# PSMA7 (Proteasome subunit alpha type), Macaca fascicularis

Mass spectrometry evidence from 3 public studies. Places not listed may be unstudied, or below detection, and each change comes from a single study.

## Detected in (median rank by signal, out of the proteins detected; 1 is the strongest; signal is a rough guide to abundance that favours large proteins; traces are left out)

- cerebral cortex — rank 850 of 5300 (1 study)
- spinal cord — rank 1100 of 5200 (1 study)
- liver — rank 1200 of 4300 (1 study)

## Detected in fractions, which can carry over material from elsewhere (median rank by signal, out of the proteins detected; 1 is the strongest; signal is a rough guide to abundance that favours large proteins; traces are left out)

- cerebral cortex, synaptosomes — rank 1000 of 7900 (1 study)